Proteins in whole-cell extract of human Flp-In T-REx HEK293 cells [1-216 of 3466]

Human Flp-In T-REx HEK293 cells, the parental background used to make inducible tagged bromodomain protein lines, were lysed in a mild NP-40 detergent buffer with nuclease at 4 °C. The cleared extract was analysed without any affinity purification. It serves as the input control for a set of affinity purification experiments mapping the interaction partners of bromodomain proteins involved in DNA repair.

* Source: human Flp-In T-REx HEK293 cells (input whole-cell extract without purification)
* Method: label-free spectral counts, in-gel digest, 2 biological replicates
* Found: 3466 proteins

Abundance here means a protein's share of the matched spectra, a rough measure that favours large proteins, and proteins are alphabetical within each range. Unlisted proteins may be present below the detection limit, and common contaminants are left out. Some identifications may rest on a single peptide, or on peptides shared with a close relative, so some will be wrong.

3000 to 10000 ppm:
Clathrin heavy chain 1 (CLTC); Cytoplasmic dynein 1 heavy chain 1 (DYNC1H1); Elongation factor 1-alpha 1 (EEF1A1); Elongation factor 2 (EEF2); Alpha-enolase (ENO1); Bifunctional glutamate/proline--tRNA ligase (EPRS1); Fatty acid synthase (FASN); Stalled ribosome sensor GCN1 (GCN1).
Heat shock protein HSP 90-alpha (HSP90AA1); Heat shock protein HSP 90-beta (HSP90AB1); Heat shock 70 kDa protein 1A (HSPA1A); Heat shock 70 kDa protein 1B (HSPA1B); 60 kDa heat shock protein, mitochondrial (HSPD1); Myosin-9 (MYH9); Poly [ADP-ribose] polymerase 1 (PARP1); Pyruvate kinase PKM (PKM).
DNA-dependent protein kinase catalytic subunit (PRKDC); Pre-mRNA-processing-splicing factor 8 (PRPF8); Spectrin alpha chain, non-erythrocytic 1 (SPTAN1); Spectrin beta chain, non-erythrocytic 1 (SPTBN1); Talin-1 (TLN1); Tubulin alpha-1B chain (TUBA1B); Tubulin beta chain (TUBB); Tubulin beta-2A chain (TUBB2A).
Tubulin beta-2B chain (TUBB2B); Tubulin beta-4A chain (TUBB4A); Tubulin beta-4B chain (TUBB4B); Ubiquitin-like modifier-activating enzyme 1 (UBA1).

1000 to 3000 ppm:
Alanine--tRNA ligase, cytoplasmic (AARS1); ATP-citrate synthase (ACLY); Actin, alpha skeletal muscle (ACTA1); Actin, aortic smooth muscle (ACTA2); Actin, cytoplasmic 1 (ACTB); Actin, alpha cardiac muscle 1 (ACTC1); Actin, cytoplasmic 2 (ACTG1); Actin, gamma-enteric smooth muscle (ACTG2); Alpha-actinin-1 (ACTN1); Alpha-actinin-4 (ACTN4).
Delta-1-pyrroline-5-carboxylate synthase (ALDH18A1); Fructose-bisphosphate aldolase A (ALDOA); Annexin A6 (ANXA6); Bifunctional purine biosynthesis protein ATIC (ATIC); Sodium/potassium-transporting ATPase subunit alpha-1 (ATP1A1); Sodium/potassium-transporting ATPase subunit alpha-3 (ATP1A3); Sarcoplasmic/endoplasmic reticulum calcium ATPase 2 (ATP2A2); ATP synthase F(1) complex subunit alpha, mitochondrial (ATP5F1A); ATP synthase F(1) complex subunit beta, mitochondrial (ATP5F1B); Multifunctional protein CAD (CAD).
Cullin-associated NEDD8-dissociated protein 1 (CAND1); Calnexin (CANX); T-complex protein 1 subunit beta (CCT2); T-complex protein 1 subunit gamma (CCT3); T-complex protein 1 subunit delta (CCT4); T-complex protein 1 subunit epsilon (CCT5); T-complex protein 1 subunit zeta (CCT6A); T-complex protein 1 subunit eta (CCT7); T-complex protein 1 subunit theta (CCT8); Chromodomain-helicase-DNA-binding protein 4 (CHD4).
Cytoskeleton-associated protein 5 (CKAP5); Creatine kinase B-type (CKB); Clathrin heavy chain 2 (CLTCL1); Coatomer subunit alpha (COPA); Coatomer subunit beta (COPB1); Exportin-2 (CSE1L); Aspartate--tRNA ligase, cytoplasmic (DARS1); Dynactin subunit 1 (DCTN1); DNA damage-binding protein 1 (DDB1); ATP-dependent RNA helicase DDX1 (DDX1).
Probable ATP-dependent RNA helicase DDX17 (DDX17); Spliceosome RNA helicase DDX39B (DDX39B); ATP-dependent RNA helicase DDX3X (DDX3X); Probable ATP-dependent RNA helicase DDX5 (DDX5); ATP-dependent RNA helicase DHX15 (DHX15); ATP-dependent RNA helicase A (DHX9); Exosome complex exonuclease RRP44 (DIS3); Elongation factor 1-gamma (EEF1G); 116 kDa U5 small nuclear ribonucleoprotein component (EFTUD2); Eukaryotic translation initiation factor 3 subunit A (EIF3A).
Eukaryotic translation initiation factor 3 subunit B (EIF3B); Eukaryotic initiation factor 4A-I (EIF4A1); Eukaryotic initiation factor 4A-III (EIF4A3); Eukaryotic translation initiation factor 4 gamma 1 (EIF4G1); Peptidyl-prolyl cis-trans isomerase FKBP4 (FKBP4); Filamin-A (FLNA); Filamin-B (FLNB); Neutral alpha-glucosidase AB (GANAB); Glyceraldehyde-3-phosphate dehydrogenase (GAPDH); Trifunctional purine biosynthetic protein adenosine-3 (GART).
Rab GDP dissociation inhibitor beta (GDI2); Glucose-6-phosphate isomerase (GPI); General transcription factor II-I (GTF2I); Histone H2B type 1-K (H2BC12); Histone H2B type 1-L (H2BC13); Histone H2B type 1-M (H2BC14); Histone H2B type 1-N (H2BC15); Histone H2B type 2-F (H2BC18); Histone H2B type 1-C/E/F/G/I (H2BC4); Histone H2B type 1-D (H2BC5).
Histone H2B type 1-H (H2BC9); Trifunctional enzyme subunit alpha, mitochondrial (HADHA); Hexokinase-1 (HK1); Heterogeneous nuclear ribonucleoprotein A1 (HNRNPA1); Heterogeneous nuclear ribonucleoproteins A2/B1 (HNRNPA2B1); Heterogeneous nuclear ribonucleoproteins C1/C2 (HNRNPC); Heterogeneous nuclear ribonucleoprotein H (HNRNPH1); Heterogeneous nuclear ribonucleoprotein K (HNRNPK); Heterogeneous nuclear ribonucleoprotein L (HNRNPL); Heterogeneous nuclear ribonucleoprotein M (HNRNPM).
Heterogeneous nuclear ribonucleoprotein R (HNRNPR); Heterogeneous nuclear ribonucleoprotein U (HNRNPU); Heat shock protein HSP 90-alpha A2 (HSP90AA2P); Endoplasmin (HSP90B1); Heat shock 70 kDa protein 1-like (HSPA1L); Heat shock 70 kDa protein 4 (HSPA4); Endoplasmic reticulum chaperone BiP (HSPA5); Heat shock cognate 71 kDa protein (HSPA8); Stress-70 protein, mitochondrial (HSPA9); Heat shock protein 105 kDa (HSPH1).
E3 ubiquitin-protein ligase HUWE1 (HUWE1); Hypoxia up-regulated protein 1 (HYOU1); Isoleucine--tRNA ligase, cytoplasmic (IARS1); Interleukin enhancer-binding factor 3 (ILF3); Inosine-5'-monophosphate dehydrogenase 2 (IMPDH2); Importin-4 (IPO4); Importin-5 (IPO5); Importin-7 (IPO7); Ras GTPase-activating-like protein IQGAP1 (IQGAP1); Insulin receptor substrate 4 (IRS4).
Far upstream element-binding protein 2 (KHSRP); Kinesin-1 heavy chain (KIF5B); Importin subunit beta-1 (KPNB1); Leucine--tRNA ligase, cytoplasmic (LARS1); L-lactate dehydrogenase A chain (LDHA); L-lactate dehydrogenase B chain (LDHB); Lamin-B1 (LMNB1); Leucine-rich PPR motif-containing protein, mitochondrial (LRPPRC); Leukotriene A-4 hydrolase (LTA4H); Microtubule-associated protein 4 (MAP4).
Methionine--tRNA ligase, cytoplasmic (MARS1); Matrin-3 (MATR3); DNA replication licensing factor MCM2 (MCM2); DNA replication licensing factor MCM3 (MCM3); DNA replication licensing factor MCM5 (MCM5); DNA replication licensing factor MCM6 (MCM6); DNA replication licensing factor MCM7 (MCM7); DNA mismatch repair protein Msh6 (MSH6); Moesin (MSN); C-1-tetrahydrofolate synthase, cytoplasmic (MTHFD1).
Myb-binding protein 1A (MYBBP1A); Myosin-10 (MYH10); N-alpha-acetyltransferase 15, NatA auxiliary subunit (NAA15); Nuclear autoantigenic sperm protein (NASP); Nucleolin (NCL); Non-POU domain-containing octamer-binding protein (NONO); Puromycin-sensitive aminopeptidase (NPEPPS); Nuclear mitotic apparatus protein 1 (NUMA1); Polyadenylate-binding protein 1 (PABPC1); Programmed cell death 6-interacting protein (PDCD6IP).
Protein disulfide-isomerase A3 (PDIA3); Protein disulfide-isomerase A4 (PDIA4); Phosphoribosylformylglycinamidine synthase (PFAS); Phosphoglycerate kinase 1 (PGK1); D-3-phosphoglycerate dehydrogenase (PHGDH); Plectin (PLEC); Plastin-3 (PLS3); POTE ankyrin domain family member E (POTEE); Serine/threonine-protein phosphatase 2A 65 kDa regulatory subunit A alpha isoform (PPP2R1A); 26S proteasome non-ATPase regulatory subunit 2 (PSMD2).
Polypyrimidine tract-binding protein 1 (PTBP1); Glycogen phosphorylase, liver form (PYGL); Q13748; E3 SUMO-protein ligase RanBP2 (RANBP2); Arginine--tRNA ligase, cytoplasmic (RARS1); Dolichyl-diphosphooligosaccharide--protein glycosyltransferase subunit 1 (RPN1); Splicing factor 3B subunit 1 (SF3B1); Splicing factor 3B subunit 3 (SF3B3); Splicing factor, proline- and glutamine-rich (SFPQ); Serine hydroxymethyltransferase, mitochondrial (SHMT2).
ADP/ATP translocase 1 (SLC25A4); ADP/ATP translocase 2 (SLC25A5); ADP/ATP translocase 3 (SLC25A6); Structural maintenance of chromosomes protein 1A (SMC1A); Structural maintenance of chromosomes protein 3 (SMC3); Staphylococcal nuclease domain-containing protein 1 (SND1); U5 small nuclear ribonucleoprotein 200 kDa helicase (SNRNP200); Lupus La protein (SSB); Stress-induced-phosphoprotein 1 (STIP1); Heterogeneous nuclear ribonucleoprotein Q (SYNCRIP).
Threonine--tRNA ligase 1, cytoplasmic (TARS1); T-complex protein 1 subunit alpha (TCP1); Transketolase (TKT); Triosephosphate isomerase (TPI1); Nucleoprotein TPR (TPR); Heat shock protein 75 kDa, mitochondrial (TRAP1); Transcription intermediary factor 1-beta (TRIM28); Tubulin alpha-1A chain (TUBA1A); Tubulin alpha-1C chain (TUBA1C); Tubulin alpha-3E chain (TUBA3E).
Tubulin alpha-4A chain (TUBA4A); Tubulin alpha-8 chain (TUBA8); Tubulin beta-3 chain (TUBB3); Tubulin beta-6 chain (TUBB6); Tubulin beta-8 chain (TUBB8); Tubulin beta 8B (TUBB8B); Elongation factor Tu, mitochondrial (TUFM); E3 ubiquitin-protein ligase UBR4 (UBR4); Regulator of nonsense transcripts 1 (UPF1); Valine--tRNA ligase (VARS1).
Vinculin (VCL); Transitional endoplasmic reticulum ATPase (VCP); Vimentin (VIM); Exportin-1 (XPO1); X-ray repair cross-complementing protein 5 (XRCC5); X-ray repair cross-complementing protein 6 (XRCC6); Tyrosine--tRNA ligase, cytoplasmic (YARS1); 14-3-3 protein epsilon (YWHAE).

The top of the list holds the usual abundant cellular machinery: translation elongation factors, HSP90 and HSP70 chaperones, tubulins, actins, clathrin and glycolytic enzymes, alongside the DNA repair kinase DNA-PKcs (PRKDC) and PARP1. Spectral counting favours long proteins, so very large proteins such as DNA-PKcs, dynein heavy chain, spectrins and filamins rank higher than their molar amounts alone would place them. Values are each protein's share of total spectral counts, not absolute amounts, and material lost to the insoluble pellet after centrifugation is under-represented.